== Peroxiredoxin-5, mitochondrial (Prdx5) in Rattus norvegicus ==

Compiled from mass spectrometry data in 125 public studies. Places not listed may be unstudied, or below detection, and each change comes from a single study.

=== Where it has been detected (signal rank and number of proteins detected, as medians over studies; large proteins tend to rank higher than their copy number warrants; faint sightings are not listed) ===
NR8383 cells; #28 of 3700 (2 studies, 10 to 47)
prostate; #38 of 3900 (1 study)
bone marrow mesenchymal stromal cells; #72 of 7300 (1 study)
cerebellar white matter; #65 of 4900 (1 study)
spinal cord; #80 of 5500 (4 studies, 69 to 280)
trigeminal ganglion; #80 of 4800 (1 study)
cerebellum molecular layer; #90 of 5100 (1 study)
NR8383 macrophages; #50 of 1300 (1 study)
kidney; #98 of 4000 (6 studies, 63 to 190)
left ventricle; #130 of 5400 (1 study)
cerebral cortex; #110 of 3900 (1 study)
liver; #120 of 3000 (14 studies, middle half 92 to 130)
frontal cortex; #160 of 5800 (2 studies, 66 to 260)
submandibular gland; #160 of 4700 (1 study)
brain; #140 of 3200 (9 studies, middle half 87 to 170)
left atrium; #180 of 5600 (1 study)
heart left ventricle; #140 of 3300 (5 studies, 130 to 330)
right atrium; #190 of 5700 (1 study)
right ventricle; #140 of 3200 (2 studies, 140 to 150)
PC12 cells; #160 of 3600 (3 studies, 120 to 220)
kidney tubules; #200 of 5900 (1 study)
lateral septum; #160 of 3800 (1 study)
muscle; #120 of 1400 (1 study)
heart ventricle; #140 of 2100 (1 study)
neocortex; #180 of 3300 (1 study)
medial amygdala; #220 of 4500 (1 study)
plantaris muscle; #120 of 1100 (1 study)
hippocampus; #220 of 4000 (11 studies, middle half 120 to 290)
Sertoli cells; #240 of 4400 (1 study)
heart; #170 of 2100 (14 studies, middle half 130 to 230)
cardiomyocytes; #230 of 3500 (4 studies, 160 to 780)
glomerulus; #310 of 6200 (1 study)
spinal dorsal horn; #160 of 1700 (1 study)
nucleus accumbens; #310 of 5900 (2 studies, 120 to 500)
primary hepatocytes; #190 of 2200 (1 study)
astrocytes; #200 of 2200 (2 studies, 61 to 340)
lung; #310 of 5100 (3 studies, 280 to 360)
skeletal muscle; #240 of 2600 (2 studies, 160 to 320)
atrial cardiomyocytes; #320 of 4400 (1 study)
oligodendrocyte precursor cells; #300 of 3400 (1 study)
testis; #290 of 3000 (4 studies, 110 to 520)
INS-1E cells; #420 of 6300 (2 studies, 350 to 480)
visual cortex; #230 of 1900 (1 study)
cardiac fibroblasts; #280 of 2800 (1 study)
spermatocytes; #360 of 4300 (1 study)
skin; #160 of 780 (1 study)
bronchoalveolar lavage fluid; #130 of 470 (1 study)
INS-1 832/13 cells; #350 of 3200 (1 study)
spleen; #310 of 2600 (1 study)
gastrocnemius muscle; #120 of 400 (1 study)
neurointermediate lobe of pituitary; #590 of 7400 (2 studies, 370 to 800)
spermatids; #450 of 4200 (1 study)
cultured neuronal cells; #550 of 6300 (1 study)
cochlea; #350 of 2000 (1 study)
retina; #210 of 690 (1 study)
colon; #350 of 1800 (1 study)
liver microtissues; #250 of 880 (1 study)
RCS cells; #500 of 3400 (1 study)
INS-1 cells; #620 of 5000 (1 study)
cortical neurons; #540 of 3300 (2 studies, 410 to 670)
medial prefrontal cortex; #640 of 4500 (1 study)
ependymal cells; #370 of 1100 (1 study)
urine; #530 of 1900 (1 study)
cardiomyocyte-neuron co-culture; #630 of 2500 (1 study)
C6 cells; #410 of 1100 (2 studies, 40 to 780)
thymus; #830 of 3800 (1 study)
tibialis anterior muscle; #340 of 640 (1 study)
heart primordium; #1200 of 7200 (1 study)
ovary; #670 of 2400 (1 study)
biotube graft; #550 of 1600 (1 study)
primitive heart tube; #1200 of 7100 (1 study)
R28 cells; #1900 of 4200 (1 study)

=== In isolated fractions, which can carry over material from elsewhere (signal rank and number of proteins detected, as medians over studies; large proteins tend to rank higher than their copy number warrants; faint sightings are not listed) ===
NR8383 macrophages, culture medium; #14 of 540 (1 study)
NR8383 cells, culture medium; #15 of 450 (1 study)
outer renal cortex, depleted of abundant proteins; #53 of 1500 (1 study)
juxtamedullary renal cortex, depleted of abundant proteins; #55 of 1500 (1 study)
INS-1E cells, cytoplasm; #130 of 6800 (1 study)
striatum, membranes; #120 of 2400 (1 study)
hippocampus, synaptosomes; #120 of 2100 (1 study)
frontal cortex, synaptosomes; #230 of 6700 (1 study)
primary hepatocytes, culture medium; #89 of 720 (1 study)
prefrontal cortex, non-synaptic mitochondria; #120 of 960 (1 study)
prefrontal cortex, synaptosol; #120 of 850 (1 study)
hippocampus, synaptoneurosomes; #300 of 3800 (1 study)
prefrontal cortex, cytosol; #200 of 1200 (2 studies)
prefrontal cortex, synaptosomes; #240 of 1800 (1 study)
INS-1E cells, membranes; #560 of 9300 (1 study)
cardiomyocytes, membranes and myofilaments; #300 of 1500 (1 study)
right ventricle, mitochondria; #430 of 2500 (1 study)
liver, microsomes; #670 of 5400 (1 study)
PC12 cells, culture medium; #370 of 1600 (2 studies, 330 to 410)
cultured neuronal cells, culture medium; #700 of 2900 (1 study)
INS-1E cells, nucleus; #2000 of 9300 (1 study)

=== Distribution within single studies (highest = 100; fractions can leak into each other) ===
left ventricle 100, right ventricle 97, left atrium 43, right atrium 40
liver 100, heart 94, kidney 75, skeletal muscle 63, down to testis 16
kidney 100, skeletal muscle 45, lung 31, testis 22
liver 100, kidney 85, brain 66, testis 25
fractions of INS-1E cells: cytoplasm 100, whole 32, membranes 15, nucleus 4

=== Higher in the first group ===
membrane-enriched fraction of rat L6 myoblast cell line differentiated into myotubes; 3 days of differentiation vs undifferentiated myoblasts: 1.8-fold (n=3)
membrane-enriched fraction of rat L6 myoblast cell line differentiated into myotubes; 7-day myotubes vs undifferentiated myoblasts: 3-fold (n=3)
liver of male Sprague-Dawley rats; pork protein diet vs casein diet: 1.7-fold (n=10)

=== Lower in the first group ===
colonic epithelial cells isolated from male Wistar Munich rats; bile acid diet (1% w/w, 10 days) vs control diet: 1.6-fold (n=5)

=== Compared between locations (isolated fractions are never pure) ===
Rattus norvegicus; C6 glioma cells vs astrocytes: 1.5-fold higher (n=11)
Rattus norvegicus; cardiac fibroblasts vs cardiomyocytes: 1.6-fold lower (n=3)
Rattus norvegicus INS-1E cells; cytoplasm vs total lysate: 2.3-fold higher (n=3)
Rattus norvegicus INS-1E cells; membrane fraction vs total lysate: 2-fold lower (n=3)
Rattus norvegicus INS-1E cells; nucleus vs total lysate: 7.1-fold lower (n=3)
Rattus norvegicus; kidney vs lung: 3.9-fold higher (n=8, technical repeats)
Rattus norvegicus; tubules vs glomeruli, after ex vivo perifusion: 1.7-fold higher (n=3)
heart tissue of rats; left atrium vs left ventricle: 2.3-fold lower (n=3)
Rattus norvegicus; lung vs kidney: 3.4-fold lower (n=4)
Rattus norvegicus; skeletal muscle vs liver, both fresh frozen: 1.6-fold higher (n=4)
heart tissue of rats; right atrium vs right ventricle: 2.1-fold lower (n=3)
Rattus norvegicus; leg muscle vs kidney: 2.1-fold lower (n=4)
Rattus norvegicus; testis vs liver, both fresh frozen: 2.9-fold lower (n=4)
Rattus norvegicus; testis vs kidney: 4.4-fold lower (n=4)
Rattus norvegicus; testis vs liver: 2.8-fold lower (n=3)